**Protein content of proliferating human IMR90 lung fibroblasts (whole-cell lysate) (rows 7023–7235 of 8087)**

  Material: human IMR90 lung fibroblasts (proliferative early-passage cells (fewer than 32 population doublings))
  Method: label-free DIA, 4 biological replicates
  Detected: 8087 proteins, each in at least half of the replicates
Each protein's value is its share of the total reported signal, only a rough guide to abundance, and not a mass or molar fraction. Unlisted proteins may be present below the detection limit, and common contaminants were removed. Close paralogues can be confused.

Gene,Protein id,Protein name,Abundance (ppm),Seen in
CHCHD6,Q9BRQ6,MICOS complex subunit MIC25,0.71,4/4
ULBP3,Q9BZM4,UL16-binding protein 3,0.71,2/4
PLXNB1,O43157,Plexin-B1,0.71,4/4
SCAF1,Q9H7N4,"Splicing factor, arginine/serine-rich 19",0.7,4/4
GPAM,Q9HCL2,"Glycerol-3-phosphate acyltransferase 1, mitochondrial",0.7,4/4
SENP6,Q9GZR1,Sentrin-specific protease 6,0.7,4/4
BTBD8,Q5XKL5,BTB/POZ domain-containing protein 8,0.69,4/4
PLD1,Q13393,Phospholipase D1,0.69,4/4
INIP,Q9NRY2,SOSS complex subunit C,0.69,3/4
IFT172,Q9UG01,Intraflagellar transport protein 172 homolog,0.69,4/4
ARHGAP11A,Q6P4F7,Rho GTPase-activating protein 11A,0.69,4/4
CFAP298,P57076,Cilia- and flagella-associated protein 298,0.69,4/4
MCC,P23508,Colorectal mutant cancer protein,0.69,4/4
AKAP1,Q92667,"A-kinase anchor protein 1, mitochondrial",0.69,4/4
FUNDC1,Q8IVP5,FUN14 domain-containing protein 1,0.69,4/4
TMEM128,Q5BJH2,Transmembrane protein 128,0.69,4/4
CYTH1,Q15438,Cytohesin-1,0.69,4/4
BLOC1S4,Q9NUP1,Biogenesis of lysosome-related organelles complex 1 subunit 4,0.68,4/4
NAV2,Q8IVL1,Neuron navigator 2,0.68,4/4
NR2C2,P49116,Nuclear receptor subfamily 2 group C member 2,0.68,4/4
RSAD1,Q9HA92,"Radical S-adenosyl methionine domain-containing protein 1, mitochondrial",0.68,4/4
PHC3,Q8NDX5,Polyhomeotic-like protein 3,0.68,4/4
BOLA3,Q53S33,BolA-like protein 3,0.68,4/4
NADK,O95544,NAD kinase,0.68,4/4
PRUNE1,Q86TP1,Exopolyphosphatase PRUNE1,0.68,4/4
CNTLN,Q9NXG0,Centlein,0.68,2/4
TARBP1,Q13395,tRNA (guanosine(18)-2'-O)-methyltransferase TARBP1,0.68,4/4
ZBTB17,Q13105,Zinc finger and BTB domain-containing protein 17,0.68,4/4
TRIM14,Q14142,Tripartite motif-containing protein 14,0.67,4/4
MFSD3,Q96ES6,Major facilitator superfamily domain-containing protein 3,0.67,4/4
F2RL2,O00254,Proteinase-activated receptor 3,0.67,4/4
KAT8,Q9H7Z6,Histone acetyltransferase KAT8,0.67,4/4
ANKRD13D,Q6ZTN6,Ankyrin repeat domain-containing protein 13D,0.67,4/4
MED22,Q15528,Mediator of RNA polymerase II transcription subunit 22,0.67,4/4
MED30,Q96HR3,Mediator of RNA polymerase II transcription subunit 30,0.67,4/4
IRAK2,O43187,Interleukin-1 receptor-associated kinase-like 2,0.67,4/4
TIMM8B,Q9Y5J9,Mitochondrial import inner membrane translocase subunit Tim8 B,0.66,2/4
FOXJ2,Q9P0K8,Forkhead box protein J2,0.66,4/4
DOLK,Q9UPQ8,Dolichol kinase,0.66,4/4
CEND1,Q8N111,Cell cycle exit and neuronal differentiation protein 1,0.66,4/4
LRP4,O75096,Low-density lipoprotein receptor-related protein 4,0.66,4/4
SUPT7L,O94864,STAGA complex 65 subunit gamma,0.66,4/4
ASXL1,Q8IXJ9,Polycomb group protein ASXL1,0.65,4/4
DVL1,O14640,Segment polarity protein dishevelled homolog DVL-1,0.65,4/4
RHBDF1,Q96CC6,Inactive rhomboid protein 1,0.65,4/4
CD55,P08174,Complement decay-accelerating factor,0.65,4/4
STEAP2,Q8NFT2,Metalloreductase STEAP2,0.64,4/4
CHD6,Q8TD26,Chromodomain-helicase-DNA-binding protein 6,0.64,2/4
PTOV1,Q86YD1,Prostate tumor-overexpressed gene 1 protein,0.64,4/4
HDAC5,Q9UQL6,Histone deacetylase 5,0.64,4/4
ZFC3H1,O60293,Zinc finger C3H1 domain-containing protein,0.64,4/4
ASPM,Q8IZT6,Abnormal spindle-like microcephaly-associated protein,0.64,4/4
GNG2,P59768,Guanine nucleotide-binding protein G(I)/G(S)/G(O) subunit gamma-2,0.63,4/4
POLI,Q9UNA4,DNA polymerase iota,0.63,4/4
FBXL3,Q9UKT7,F-box/LRR-repeat protein 3,0.63,4/4
AP5M1,Q9H0R1,AP-5 complex subunit mu-1,0.63,4/4
ME3,Q16798,"NADP-dependent malic enzyme, mitochondrial",0.63,4/4
C14orf119,Q9NWQ9,Uncharacterized protein C14orf119,0.63,4/4
SLC25A19,Q9HC21,Mitochondrial thiamine pyrophosphate carrier,0.62,4/4
PEX10,O60683,Peroxisome biogenesis factor 10,0.62,4/4
CYSTM1,Q9H1C7,Cysteine-rich and transmembrane domain-containing protein 1,0.62,4/4
ITGB1BP1,O14713,Integrin beta-1-binding protein 1,0.62,4/4
FCSK,Q8N0W3,L-fucose kinase,0.62,4/4
GMNN,O75496,Geminin,0.62,4/4
NTN4,Q9HB63,Netrin-4,0.61,4/4
SPHK2,Q9NRA0,Sphingosine kinase 2,0.61,4/4
TLR8,Q9NR97,Toll-like receptor 8,0.61,2/4
ZNRF1,Q8ND25,E3 ubiquitin-protein ligase ZNRF1,0.61,4/4
WDR35,Q9P2L0,WD repeat-containing protein 35,0.61,4/4
ADAMTS12,P58397,A disintegrin and metalloproteinase with thrombospondin motifs 12,0.61,4/4
POLR3F,Q9H1D9,DNA-directed RNA polymerase III subunit RPC6,0.61,4/4
POT1,Q9NUX5,Protection of telomeres protein 1,0.61,3/4
HSCB,Q8IWL3,Iron-sulfur cluster co-chaperone protein HscB,0.61,4/4
SYF2,O95926,Pre-mRNA-splicing factor SYF2,0.61,4/4
MFSD14B,Q5SR56,Hippocampus abundant transcript-like protein 1,0.6,4/4
PMF1,Q6P1K2,Polyamine-modulated factor 1,0.6,4/4
TPCN1,Q9ULQ1,Two pore channel protein 1,0.6,4/4
SLC25A30,Q5SVS4,Kidney mitochondrial carrier protein 1,0.6,4/4
SAP30,O75446,Histone deacetylase complex subunit SAP30,0.6,4/4
ZFYVE27,Q5T4F4,Protrudin,0.6,4/4
IL4R,P24394,Interleukin-4 receptor subunit alpha,0.6,4/4
SLC6A9,P48067,Sodium- and chloride-dependent glycine transporter 1,0.6,4/4
MAP4K2,Q12851,Mitogen-activated protein kinase kinase kinase kinase 2,0.6,4/4
DALRD3,Q5D0E6,DALR anticodon-binding domain-containing protein 3,0.6,4/4
NXT1,Q9UKK6,NTF2-related export protein 1,0.6,4/4
TSPAN31,Q12999,Tetraspanin-31,0.6,3/4
UCK1,Q9HA47,Uridine-cytidine kinase 1,0.6,4/4
CMC1,Q7Z7K0,COX assembly mitochondrial protein homolog,0.59,2/4
JAK2,O60674,Tyrosine-protein kinase JAK2,0.59,4/4
TMEM131L,A2VDJ0,Transmembrane protein 131-like,0.59,4/4
SFXN2,Q96NB2,Sideroflexin-2,0.59,4/4
INO80C,Q6PI98,INO80 complex subunit C,0.59,3/4
TAF1,P21675,Transcription initiation factor TFIID subunit 1,0.59,4/4
ARRB2,P32121,Beta-arrestin-2,0.59,4/4
ESPNL,Q6ZVH7,Espin-like protein,0.58,2/4
CRADD,P78560,Death domain-containing protein CRADD,0.58,4/4
TMEM51,Q9NW97,Transmembrane protein 51,0.58,4/4
PPP2R3C,Q969Q6,Serine/threonine-protein phosphatase 2A regulatory subunit B'' subunit gamma,0.58,3/4
CNOT8,Q9UFF9,CCR4-NOT transcription complex subunit 8,0.58,4/4
ZNF767P,Q75MW2,Protein ZNF767,0.58,3/4
TFAP4,Q01664,Transcription factor AP-4,0.58,4/4
ELFN2,Q5R3F8,Protein phosphatase 1 regulatory subunit 29,0.58,2/4
STXBP6,Q8NFX7,Syntaxin-binding protein 6,0.57,4/4
RP9,Q8TA86,Retinitis pigmentosa 9 protein,0.57,4/4
ZNF644,Q9H582,Zinc finger protein 644,0.57,4/4
ABCC10,Q5T3U5,ATP-binding cassette sub-family C member 10,0.57,4/4
PKMYT1,Q99640,Membrane-associated tyrosine- and threonine-specific cdc2-inhibitory kinase,0.56,4/4
R3HDM2,Q9Y2K5,R3H domain-containing protein 2,0.56,4/4
EDEM2,Q9BV94,ER degradation-enhancing alpha-mannosidase-like protein 2,0.56,4/4
ATAD5,Q96QE3,ATPase family AAA domain-containing protein 5,0.56,4/4
CEP78,Q5JTW2,Centrosomal protein of 78 kDa,0.56,4/4
HDAC8,A6NGJ7,Histone deacetylase 8,0.56,3/4
OGFRL1,Q5TC84,Opioid growth factor receptor-like protein 1,0.56,4/4
LPXN,O60711,Leupaxin,0.56,4/4
FAT4,Q6V0I7,Protocadherin Fat 4,0.56,4/4
COX19,Q49B96,Cytochrome c oxidase assembly protein COX19,0.55,4/4
CLIP3,Q96DZ5,CAP-Gly domain-containing linker protein 3,0.55,3/4
HRH1,P35367,Histamine H1 receptor,0.55,4/4
GLMP,Q8WWB7,Glycosylated lysosomal membrane protein,0.55,4/4
RBSN,Q9H1K0,Rabenosyn-5,0.55,4/4
CDK10,Q15131,Cyclin-dependent kinase 10,0.55,4/4
KCTD6,Q8NC69,BTB/POZ domain-containing protein KCTD6,0.55,3/4
HMGN5,P82970,High mobility group nucleosome-binding domain-containing protein 5,0.55,4/4
HPS4,Q9NQG7,BLOC-3 complex member HPS4,0.54,4/4
ALKBH4,Q9NXW9,Alpha-ketoglutarate-dependent dioxygenase alkB homolog 4,0.54,4/4
ATG14,Q6ZNE5,Beclin 1-associated autophagy-related key regulator,0.54,3/4
C19orf47,Q8N9M1,Uncharacterized protein C19orf47,0.54,4/4
RNF121,Q9H920,E3 ubiquitin ligase RNF121,0.54,4/4
TMT1A,Q9H8H3,Thiol S-methyltransferase TMT1A,0.54,4/4
RAB7B,Q96AH8,Ras-related protein Rab-7b,0.53,3/4
RNF113A,O15541,E3 ubiquitin-protein ligase RNF113A,0.53,4/4
ITPKB,P27987,Inositol-trisphosphate 3-kinase B,0.53,3/4
FBXO5,Q9UKT4,F-box only protein 5,0.53,3/4
TAMALIN,Q7Z6J2,Protein TAMALIN,0.53,2/4
NPHP3,Q7Z494,Nephrocystin-3,0.53,4/4
DCUN1D4,Q92564,DCN1-like protein 4,0.53,4/4
SEC61A2,Q9H9S3,Protein transport protein Sec61 subunit alpha isoform 2,0.53,4/4
IRF6,O14896,Interferon regulatory factor 6,0.52,4/4
RPP14,O95059,Ribonuclease P protein subunit p14,0.52,4/4
C6orf120,Q7Z4R8,UPF0669 protein C6orf120,0.52,4/4
SEPSECS,Q9HD40,O-phosphoseryl-tRNA(Sec) selenium transferase,0.52,4/4
TNFRSF1B,P20333,Tumor necrosis factor receptor superfamily member 1B,0.52,4/4
IPP,Q9Y573,Actin-binding protein IPP,0.51,4/4
TRAF5,O00463,TNF receptor-associated factor 5,0.51,4/4
CDC37L1,Q7L3B6,Hsp90 co-chaperone Cdc37-like 1,0.51,4/4
POLE2,P56282,DNA polymerase epsilon subunit 2,0.51,4/4
PRR14,Q9BWN1,Proline-rich protein 14,0.51,4/4
PLEKHO1,Q53GL0,Pleckstrin homology domain-containing family O member 1,0.51,4/4
SNCG,O76070,Gamma-synuclein,0.5,4/4
SLC38A9,Q8NBW4,Neutral amino acid transporter 9,0.5,3/4
PRP4K,Q13523,Serine/threonine-protein kinase PRP4 homolog,0.5,4/4
DUSP22,Q9NRW4,Dual specificity protein phosphatase 22,0.5,2/4
RUSC2,Q8N2Y8,AP-4 complex accessory subunit RUSC2,0.5,4/4
SUCO,Q9UBS9,SUN domain-containing ossification factor,0.5,4/4
BDNF,P23560,Neurotrophic factor BDNF precursor form,0.49,4/4
BOLA1,Q9Y3E2,BolA-like protein 1,0.49,2/4
UPRT,Q96BW1,Uracil phosphoribosyltransferase homolog,0.49,4/4
SNX21,Q969T3,Sorting nexin-21,0.49,4/4
LAMA2,P24043,Laminin subunit alpha-2,0.49,4/4
FBXO42,Q6P3S6,F-box only protein 42,0.49,4/4
PINX1,Q96BK5,PIN2/TERF1-interacting telomerase inhibitor 1,0.49,4/4
DUSP1,P28562,Dual specificity protein phosphatase 1,0.49,4/4
FAM111B,Q6SJ93,Serine protease FAM111B,0.49,4/4
SKI,P12755,Ski oncogene,0.49,4/4
SPATA18,Q8TC71,Mitochondria-eating protein,0.48,2/4
TMT1B,Q6UX53,Thiol S-methyltransferase TMT1B,0.48,4/4
JOSD2,Q8TAC2,Josephin-2,0.48,4/4
TSKU,Q8WUA8,Tsukushi,0.48,4/4
MSANTD2,Q6P1R3,Myb/SANT-like DNA-binding domain-containing protein 2,0.48,4/4
MATN2,O00339,Matrilin-2,0.47,4/4
REST,Q13127,RE1-silencing transcription factor,0.47,3/4
EVL,Q9UI08,Ena/VASP-like protein,0.47,4/4
C1orf43,Q9BWL3,Protein C1orf43,0.47,4/4
WDR19,Q8NEZ3,WD repeat-containing protein 19,0.47,4/4
MRGBP,Q9NV56,MRG/MORF4L-binding protein,0.47,4/4
ROGDI,Q9GZN7,Protein rogdi homolog,0.47,4/4
MUL1,Q969V5,Mitochondrial ubiquitin ligase activator of NFKB 1,0.47,4/4
HDHD3,Q9BSH5,Haloacid dehalogenase-like hydrolase domain-containing protein 3,0.46,4/4
KIF20B,Q96Q89,Kinesin-like protein KIF20B,0.46,4/4
MTMR4,Q9NYA4,"Phosphatidylinositol-3,5-bisphosphate 3-phosphatase MTMR4",0.46,4/4
CDKN2C,P42773,Cyclin-dependent kinase 4 inhibitor C,0.46,4/4
LRRC32,Q14392,Transforming growth factor beta activator LRRC32,0.46,4/4
RMDN2,Q96LZ7,Regulator of microtubule dynamics protein 2,0.46,4/4
TTC7A,Q9ULT0,Tetratricopeptide repeat protein 7A,0.45,4/4
IBTK,Q9P2D0,Inhibitor of Bruton tyrosine kinase,0.45,4/4
CHD9,Q3L8U1,Chromodomain-helicase-DNA-binding protein 9,0.45,4/4
ZDHHC2,Q9UIJ5,Palmitoyltransferase ZDHHC2,0.45,4/4
EGR1,P18146,Early growth response protein 1,0.45,4/4
HSP90AA4P,Q58FG1,Putative heat shock protein HSP 90-alpha A4,0.45,4/4
REEP2,Q9BRK0,Receptor expression-enhancing protein 2,0.45,2/4
SLC6A8,P48029,Sodium- and chloride-dependent creatine transporter 1,0.45,4/4
TRIT1,Q9H3H1,tRNA dimethylallyltransferase,0.45,4/4
ARL14EP,Q8N8R7,ARL14 effector protein,0.44,3/4
BANP,Q8N9N5,Protein BANP,0.44,4/4
RNF11,Q9Y3C5,RING finger protein 11,0.44,4/4
SDC2,P34741,Syndecan-2,0.44,4/4
SREBF1,P36956,Sterol regulatory element-binding protein 1,0.44,3/4
RNF34,Q969K3,E3 ubiquitin-protein ligase RNF34,0.43,4/4
TOPBP1,Q92547,DNA topoisomerase 2-binding protein 1,0.43,4/4
TNFRSF19,Q9NS68,Tumor necrosis factor receptor superfamily member 19,0.43,4/4
BRPF3,Q9ULD4,Bromodomain and PHD finger-containing protein 3,0.43,4/4
DUSP11,O75319,RNA/RNP complex-1-interacting phosphatase,0.43,4/4
CAMKMT,Q7Z624,Calmodulin-lysine N-methyltransferase,0.43,4/4
RUSC1,Q9BVN2,AP-4 complex accessory subunit RUSC1,0.43,4/4
MTIF3,Q9H2K0,"Translation initiation factor IF-3, mitochondrial",0.42,4/4
MARCHF7,Q9H992,E3 ubiquitin-protein ligase MARCHF7,0.42,4/4
F8A1,P23610,40-kDa huntingtin-associated protein,0.42,4/4
SLC27A3,Q5K4L6,Long-chain fatty acid transport protein 3,0.42,4/4
NFATC3,Q12968,"Nuclear factor of activated T-cells, cytoplasmic 3",0.42,4/4
CHN1,P15882,N-chimaerin,0.42,4/4
C2CD3,Q4AC94,C2 domain-containing protein 3,0.42,4/4
RFX5,P48382,DNA-binding protein RFX5,0.42,4/4
CDK8,P49336,Cyclin-dependent kinase 8,0.42,4/4